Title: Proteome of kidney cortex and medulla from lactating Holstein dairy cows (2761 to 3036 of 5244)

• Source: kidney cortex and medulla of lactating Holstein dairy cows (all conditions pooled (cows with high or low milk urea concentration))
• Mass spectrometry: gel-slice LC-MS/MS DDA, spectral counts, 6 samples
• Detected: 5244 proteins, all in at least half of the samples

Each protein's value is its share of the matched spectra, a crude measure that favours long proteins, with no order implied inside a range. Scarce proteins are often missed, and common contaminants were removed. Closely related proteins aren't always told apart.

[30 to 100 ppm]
• A0AAA9TEJ4 Metallo-beta-lactamase domain-containing protein 1
• A0AAF6YRD4 NADH dehydrogenase [ubiquinone] 1 alpha subcomplex subunit 3
• A0ABI0NLL9 L1 transposable element RRM domain-containing protein
• ABHD12 Lysophosphatidylserine lipase ABHD12 [Q08DW9]
• ABI1 Abl interactor 1 [A0AAA9U0N9]
• ACAP2 Arf-GAP with coiled-coil, ANK repeat and PH domain-containing protein [A0AAA9TC46]
• ACIN1 Apoptotic chromatin condensation inducer 1 [A0ABI0NNR2]
• ACTR1B Beta-centractin [A4IFE3]
• ADGRE5 Adhesion G protein-coupled receptor E5 [Q8SQA4]
• ADGRL3 Adhesion G protein-coupled receptor L3 [O97827]
• AK5 Adenylate kinase isoenzyme 5 [A0AAA9TB38]
• AKAP1 A-kinase anchoring protein 1 [E1BMU6]
• ANP32E Acidic leucine-rich nuclear phosphoprotein 32 family member [Q0VCH0]
• ARFGAP2 ADP-ribosylation factor GTPase-activating protein 2 [A1L520]
• ARG1 Arginase-1 [Q2KJ64]
• ARHGAP17 Rho GTPase-activating protein 17 [F1N458]
• ARHGEF10L Rho guanine nucleotide exchange factor 10-like protein [Q29RM4]
• ARPIN Arpin [Q17QU3]
• ATE1 Arginyl-tRNA--protein transferase 1 [A0AAA9SIF0]
• ATP11C Phospholipid-transporting ATPase [A0AAA9RSX8]
• ATP5F1E ATP synthase F(1) complex subunit epsilon, mitochondrial [P05632]
• BABAM2 BRISC and BRCA1-A complex member 2 [A6QQW8]
• BCO1 Beta-carotene oxygenase 1 [F1N3B7]
• BIN3 Bridging integrator 3 [Q08DY1]
• BOLA2B BolA-like protein 2 [A0ABI0NYX0]
• BSPRY B-box and SPRY domain containing [F1MKU3]
• C8G Complement component C8 gamma chain [A0A3Q1MRQ2]
• CASP3 Caspase-3 [Q08DY9]
• CATHL4 Cathelicidin-4 [P33046]
• CBFB Core-binding factor subunit beta [E1B9S8]
• CCDC25 Coiled-coil domain-containing protein 25 [Q3SZX8]
• CCDC6 Coiled-coil domain containing 6 [F1N091]
• CCS Copper chaperone for superoxide dismutase [E1BE86]
• CD47 Leukocyte surface antigen CD47 [Q9N0K1]
• CD9 CD9 antigen [P30932]
• CELF1 CUGBP Elav-like family member 1 [A0A3Q1MC72]
• CERS2 Ceramide synthase 2 [Q3ZBF8]
• CGNL1 Cingulin like 1 [G5E5V6]
• CHD4 Chromodomain-helicase-DNA-binding protein 4 [F1N3F6]
• CHKA Ethanolamine kinase [A0A3Q1LRY5]
• CHORDC1 Cysteine and histidine-rich domain-containing protein 1 [Q29RL2]
• CIAO2A Cytosolic iron-sulfur assembly component 2A [Q3T0U7]
• CIAO3 Cytosolic iron-sulfur assembly component 3 [A4FV58]
• CLMN Calmin [A0A3Q1M7W6]
• CMPK2 UMP-CMP kinase 2, mitochondrial [F1N2W6]
• CNRIP1 CB1 cannabinoid receptor-interacting protein 1 [Q17QM9]
• COA7 Cytochrome c oxidase assembly factor 7 [A0AAA9TD90]
• CPSF6 Cleavage and polyadenylation specificity factor subunit 6 [Q0P5D2]
• CPTP Ceramide-1-phosphate transfer protein [Q0VCQ0]
• CRPPA D-ribitol-5-phosphate cytidylyltransferase [E1BCH6]
• CRTAP Cartilage-associated protein [E1BJ75]
• CTF1 Cardiotrophin-1 [A0A3Q1LWW2]
• CTSF Cathepsin F [Q0VCU3]
• D18.4 MHC class I molecule [Q95396]
• DHRS13 Dehydrogenase/reductase SDR family member 13 [Q17QU7]
• DHX29 ATP-dependent RNA helicase DHX29 [E1B9N7]
• DHX30 ATP-dependent RNA helicase DHX30 [Q2NKY8]
• DNAJC8 DnaJ homolog subfamily C member 8 [A0AAA9SZA4]
• DNASE2 Deoxyribonuclease-2-alpha [P56541]
• DPCD Protein DPCD [Q24K21]
• DUSP3 Dual specificity protein phosphatase [Q2T9T7]
• DYNLL2 Dynein light chain 2, cytoplasmic [Q3MHR3]
• ECM1 Extracellular matrix protein 1 [A0ABI0P3X9]
• EFR3A Protein EFR3 homolog A [F1MLD7]
• EIF1AX Eukaryotic translation initiation factor 4C [Q32LC3]
• EIF2B4 Translation initiation factor eIF2B subunit delta [Q3T058]
• EIF2B5 Translation initiation factor eIF2B subunit epsilon [E1BPB3]
• EIF4EBP1 Eukaryotic translation initiation factor 4E-binding protein 1 [Q0P5A7]
• ELAC2 Zinc phosphodiesterase ELAC protein 2 [E1BDK7]
• ELP2 Elongator complex protein 2 [E1BEP7]
• EMCN Endomucin [Q0VCS5]
• EML1 EMAP like 1 [A0AAA9U1F9]
• EML4 Echinoderm microtubule-associated protein-like 4 [A0AAA9S0H3]
• ERBB2 Receptor protein-tyrosine kinase [A0AAA9SBR4]
• ERC1 ELKS/RAB6-interacting/CAST family member 1 [A0A3Q1NKD1]
• ERH Enhancer of rudimentary homolog [Q3SZC0]
• EXOC6B Exocyst complex component [A0AAA9ST33]
• F1N117 Solute carrier family 23 member 2
• FAF1 Fas associated factor 1 [A0A3Q1MGZ7]
• FAM91A1 Family with sequence similarity 91 member A1 [A0AAA9TVP9]
• FAM98A Family with sequence similarity 98 member A [F1N0S9]
• FBXO22 F-box protein 22 [A5PJX0]
• FBXO6 F-box only protein 6 [Q3SX24]
• FERMT3 Fermitin family homolog 3 [Q32LP0]
• FKBP9 Peptidyl-prolyl cis-trans isomerase FKBP9 [Q2KJC8]
• FLNC Filamin C [A0A3Q1M304]
• FMR1 Fragile X messenger ribonucleoprotein 1 [A0A3Q1LTC7]
• FN1 Fibronectin [P07589]
• FTO Alpha-ketoglutarate-dependent dioxygenase FTO [A0AAA9TZA6]
• G3N0S9 Sushi domain-containing protein
• GBA3 Cytosolic beta-glucosidase [A0A3Q1M378]
• GGH Gamma-glutamyl hydrolase [A7YWG4]
• GOLGA5 Golgin subfamily A member 5 [A5D7A5]
• GOLGA7 Golgin subfamily A member 7 [Q5EA55]
• GPT2 alanine transaminase [E1BF40]
• GTPBP1 GTP-binding protein 1 [Q58DC5]
• GUCA2A Guanylin [E1BIM0]
• HAX1 HCLS1-associated protein X-1 [Q2KIE2]
• HEBP2 Heme-binding protein 2 [A0AAA9TLP0]
• HINT3 Adenosine 5'-monophosphoramidase HINT3 [Q2YDJ4]
• HNRNPDL Heterogeneous nuclear ribonucleoprotein D-like [F1N2T0]
• HSD17B14 L-fucose dehydrogenase [Q9MYP6]
• IDNK Gluconokinase [A0A3Q1M873]
• IGFBP7 Insulin-like growth factor-binding protein 7 [A6QLY8]
• IKBKB Inhibitor of nuclear factor kappa-B kinase subunit beta [Q95KV0]
• IMPDH2 Inosine-5'-monophosphate dehydrogenase 2 [Q3SWY3]
• INPP5K Inositol polyphosphate 5-phosphatase K [A0AAF6DM76]
• INPPL1 Phosphatidylinositol 3,4,5-trisphosphate 5-phosphatase 2 [E1BBJ7]
• ITM2B Integral membrane protein 2B [Q3T0P7]
• KANK3 KN motif and ankyrin repeat domains 3 [E1BNU3]
• KIDINS220 Kinase D-interacting substrate of 220 kDa [A0A3Q1M127]
• KIFAP3 Kinesin associated protein 3 [A0AAA9S661]
• KLC1 Kinesin light chain [A0AAA9SC40]
• KNG2 Kininogen-2 [P01045]
• KPNA4 Importin subunit alpha [A0AAA9SI49]
• LAGE3 L antigen family member 3 [A0A3Q1ME46]
• LAMA5 Laminin subunit alpha-5 [A0A3Q1MA79]
• LAMTOR3 Ragulator complex protein LAMTOR3 [Q17QQ1]
• LARG Rho guanine nucleotide exchange factor 12 [Q5DWF9]
• LGALSL Galectin [A0A3Q1MR14]
• LIPE Hormone-sensitive lipase [P16386]
• LOC100140261 UDP-glucuronosyltransferase [A0A3Q1M7T0]
• LSM2 U6 snRNA-associated Sm-like protein LSm2 [A6QQV3]
• LSM8 U6 snRNA-associated Sm-like protein LSm8 [Q3ZCE0]
• LSS Lanosterol synthase [P84466]
• MAGT1 Dolichyl-diphosphooligosaccharide--protein glycosyltransferase subunit MAGT1 [G3MY77]
• MAL2 Protein MAL2 [A2VE13]
• MAP2K4 Dual specificity mitogen-activated protein kinase kinase 4 [A0AAA9T950]
• MAPK12 mitogen-activated protein kinase [A5PJL3]
• MAPK9 Stress-activated protein kinase JNK [A0A3Q1LJU7]
• MAPKAPK2 non-specific serine/threonine protein kinase [F1MCX5]
• MBNL1 Muscleblind like splicing regulator 1 [A0A3Q1MEJ9]
• MCAT Malonyl-CoA-acyl carrier protein transacylase, mitochondrial [E1BPG0]
• MFN1 Mitofusin 1 [F1MPL1]
• MICU2 EFHA1 protein [A4FV38]
• MINDY1 Ubiquitin carboxyl-terminal hydrolase MINDY-1 [Q2KJ22]
• MPDZ Multiple PDZ domain protein [A0A3Q1LKW6]
• MRPL16 Large ribosomal subunit protein uL16m [Q3T0J3]
• MRPL21 Large ribosomal subunit protein bL21m [Q2TBS2]
• MRPL45 Large ribosomal subunit protein mL45 [Q3T142]
• MRPL47 Large ribosomal subunit protein uL29m [Q08DT6]
• MRPS11 Small ribosomal subunit protein uS11m [P82911]
• MRPS17 Small ribosomal subunit protein uS17m [P82916]
• MRPS2 Small ribosomal subunit protein uS2m [P82923]
• MRPS28 Small ribosomal subunit protein bS1m [P82928]
• MTFP1 Mitochondrial fission process protein 1 [A0ABI0P6W8]
• MTM1 Myotubularin [A6QLT4]
• MTMR6 Myotubularin related protein 6 [A0AAA9S5S3]
• MYORG Myosis regulating glycosidase [A0A3Q1LLJ8]
• NCALD Neurocalcin-delta [P61602]
• NCK1 Cytoplasmic protein [Q1LZB2]
• NCSTN Nicastrin [F1MT12]
• NDUFAF4 NADH dehydrogenase [ubiquinone] 1 alpha subcomplex assembly factor 4 [A4FUH5]
• NECAP1 Adaptin ear-binding coat-associated protein 1 [Q3T093]
• NEDD4L HECT-type E3 ubiquitin transferase [A0A3Q1M231]
• NEK7 NEK6-subfamily protein kinase [A0AAA9TMM9]
• NPTN Neuroplastin [A0A3Q1LL79]
• NSUN2 tRNA (cytosine(34)-C(5))-methyltransferase [A0AAA9SZ98]
• NT5C2 Cytosolic purine 5'-nucleotidase [O46411]
• NTAQ1 Protein N-terminal glutamine amidohydrolase [Q3T0D3]
• NUBP2 Cytosolic Fe-S cluster assembly factor NUBP2 [Q3MHY6]
• NUCB2 Nucleobindin 2 [F6Q8A8]
• NUDT3 Diphosphoinositol polyphosphate phosphohydrolase 1 [A2VE79]
• NUDT4 diphosphoinositol-polyphosphate diphosphatase [A2VDV0]
• NUMB Protein numb homolog [E1B8G1]
• NUP133 Nuclear pore complex protein Nup133 [F1MM55]
• OGA Protein O-GlcNAcase [E1BQ16]
• OGN Mimecan [P19879]
• OMA1 Metalloendopeptidase OMA1, mitochondrial [Q3SZN3]
• OPA3 Optic atrophy 3 protein homolog [Q05B66]
• OXSM 3-oxoacyl-[acyl-carrier-protein] synthase, mitochondrial [Q0VCA7]
• P00974 Pancreatic trypsin inhibitor
• PACS1 Phosphofurin acidic cluster sorting protein 1 [A0AAA9TF84]
• PDAP1 PDGFA associated protein 1 [A0AAA9TKV8]
• PDCD5 Programmed cell death protein 5 [Q2HJH9]
• PDZK1IP1 PDZK1-interacting protein 1 [Q2KIP5]
• PELO Protein pelota homolog [Q58DV0]
• PEX19 Peroxisomal biogenesis factor 19 [Q3SZD1]
• PGM2L1 PGM2L1 protein [A5PKH8]
• PHLDB1 Pleckstrin homology-like domain family B member 1 [G3N336]
• PHLDB2 Pleckstrin homology like domain family B member 2 [A0A3Q1MN56]
• PIK3C3 Phosphatidylinositol 3-kinase catalytic subunit type 3 [A0AAA9THW9]
• PIP4K2B 1-phosphatidylinositol-5-phosphate 4-kinase [F1MHT2]
• PKN2 Serine/threonine-protein kinase N2 [A0A3Q1LZH0]
• PLEKHA7 Pleckstrin homology domain-containing family A member 7 [A0A3Q1LRZ5]
• PLXNB1 Plexin B1 [E1B7F6]
• POLR2H DNA-directed RNA polymerases I, II, and III subunit RPABC3 [F2Z4H3]
• PON2 Serum paraoxonase/arylesterase 2 [Q58DS7]
• PPIF Peptidyl-prolyl cis-trans isomerase F, mitochondrial [P30404]
• PPM1G Protein phosphatase 1G [P79126]
• PPP4R1 Serine/threonine-protein phosphatase 4 regulatory subunit 1 [A0AAA9RZ41]
• PPP6R1 Protein phosphatase 6 regulatory subunit 1 [G3N214]
• PRKAA2 5'-AMP-activated protein kinase catalytic subunit alpha-2 [F1MQV7]
• PRKACB cAMP-dependent protein kinase catalytic subunit beta [P05131]
• PRKG1 cGMP-dependent protein kinase 1 [P00516]
• PRPF31 U4/U6 small nuclear ribonucleoprotein Prp31 [A0AAA9RX95]
• PSMB10 Proteasome subunit beta type-10 [Q3T0T1]
• PSMG1 Proteasome assembly chaperone 1 [Q0P5F2]
• PSMG3 Proteasome assembly chaperone 3 [Q2NKS3]
• PTS 6-pyruvoyl tetrahydrobiopterin synthase [F1MX94]
• PUF60 Poly(U)-binding-splicing factor PUF60 [Q2HJG2]
• Q9XSX1 Calpastatin
• QTRT1 Queuine tRNA-ribosyltransferase catalytic subunit 1 [F1MCU6]
• RAB12 Ras-related protein Rab-12 [A0AAA9S5W8]
• RAB13 Ras-related protein Rab-13 [Q58DS5]
• RAB2B RAB2B, member RAS onco family [E1BC58]
• RAB3A Ras-related protein Rab-3A [P11023]
• RAB4B Ras-related protein Rab-4 [A0AAA9SK55]
• RABEPK Rab9 effector protein with kelch motifs [Q5EA50]
• RANBP3 Ran-binding protein 3 [A0A3Q1LX08]
• RAPGEF3 Rap guanine nucleotide exchange factor 3 [A0AAA9STU5]
• RBM14 RNA-binding protein 14 [Q5EA36]
• RBM8A RNA-binding protein 8A [Q3ZCE8]
• RDH12 Retinol dehydrogenase 12 [P59837]
• RP2 Protein XRP2 [A7Z024]
• SAFB Scaffold attachment factor B [A0AAF6DM79]
• SEL1L Protein sel-1 homolog 1 [F1MGJ5]
• SEMA4D Semaphorin-4D [A0A3Q1LQU8]
• SEPTIN6 Septin-6 [Q3SZN0]
• SF3A2 Splicing factor 3A subunit 2 [A5PJN8]
• SGLT1 Sodium/glucose cotransporter 1 [Q8MKB7]
• SH3BGRL2 SH3 domain-binding glutamic acid-rich-like protein 2 [A4IFC4]
• SLC12A9 Solute carrier family 12 member 9 [E1BLP2]
• SLC2A2 Solute carrier family 2, facilitated glucose transporter member 2 [P58351]
• SLC7A8 Solute carrier family 7 member 8 [A0AAA9TJG6]
• SLCO1A2 Solute carrier organic anion transporter family member [A0ABI0NKX7]
• SMARCC2 SWI/SNF related, matrix associated, actin dependent regulator of chromatin subfamily c member 2 [F1N4N6]
• SMU1 WD40 repeat-containing protein SMU1 [Q2TBS9]
• SRSF10 Serine and arginine rich splicing factor 10 [A0ABI0NJC2]
• SRSF3 Serine/arginine-rich splicing factor 3 [Q3SZR8]
• SRSF7 Serine/arginine-rich splicing factor 7 [Q3T106]
• SRSF9 Serine/arginine-rich splicing factor 9 [A4FUC6]
• SSH3 protein-serine/threonine phosphatase [A0AAA9TQ78]
• SSR3 Translocon-associated protein subunit gamma [Q3SZ87]
• STAMBP STAM-binding protein [F6PXF3]
• STARD10 START domain-containing protein 10 [A0AAA9T713]
• STARD5 StAR-related lipid transfer protein 5 [A1A4M6]
• STN1 CST complex subunit STN1 [Q08DB2]
• STX3 Syntaxin-3 [A0AAA9TUV7]
• STX8 Syntaxin-8 [Q3T075]
• STXBP1 Syntaxin-binding protein 1 [P61763]
• SUMO1 Small ubiquitin-related modifier 1 [Q5E9D1]
• SYNGR2 Synaptogyrin-2 [A7E3W5]
• SYTL2 Synaptotagmin-like protein 2 [A6QP06]
• TANGO2 Transport and Golgi organization protein 2 homolog [Q29RZ5]
• TAPT1 Transmembrane anterior posterior transformation 1 [F1MN55]
• TBC1D9B TBC1 domain family member 9B [A7MBG5]
• TDP2 Tyrosyl-DNA phosphodiesterase 2 [A7YWI9]
• TESC Calcineurin B homologous protein 3 [A0AAA9RW98]
• THBS4 Thrombospondin-4 [Q3SWW8]
• TMEM120A Transmembrane protein 120A [Q05B45]
• TNFAIP8 Tumor necrosis factor alpha-induced protein 8 [A4IF78]
• TNS2 Tensin 2 [A0AAA9RZF9]
• TPD52 Tumor protein D52 [A0AAA9SGV5]
• TRAPPC12 Trafficking protein particle complex subunit 12 [A6QLC8]
• TRAPPC5 Trafficking protein particle complex subunit 5 [Q2NL13]
• TRAPPC9 Trafficking protein particle complex subunit 9 [Q32PH0]
• TRIP10 Thyroid hormone receptor interactor 10 [A2VDU0]
• TRMT10C tRNA methyltransferase 10 homolog C [Q2KI45]
• TXNDC12 Thioredoxin domain-containing protein 12 [Q5E936]
• UBAP2L Ubiquitin associated protein 2 like [A0AAA9TFY7]
• UBR1 E3 ubiquitin-protein ligase [E1BIW0]
• UFC1 Ubiquitin-fold modifier-conjugating enzyme 1 [Q5E953]
• UFSP2 Ufm1-specific protease 2 [E1BK69]
• UGT1A6 glucuronosyltransferase [A0AAA9T3U6]
• UMOD Uromodulin [P48733]
• URAH 5-hydroxyisourate hydrolase [A0A3Q1MKT2]
• VNN1 Pantetheinase [Q58CQ9]
• VTA1 Vacuolar protein sorting-associated protein VTA1 homolog [Q32L63]
• WASHC3 WASH complex subunit 3 [Q05B58]
• WBP2 WW domain binding protein 2 [E1BGX4]
• WDFY3 WD repeat and FYVE domain-containing protein 3 [E1BPS3]
• XRCC6 X-ray repair cross-complementing protein 6 [F1MMD5]
• XRN2 5'-3' exoribonuclease [F1MKX7]
• XXYLT1 Xyloside xylosyltransferase 1 [Q1RMU6]
• ZC2HC1A Zinc finger C2HC domain-containing protein 1A [A4FUE7]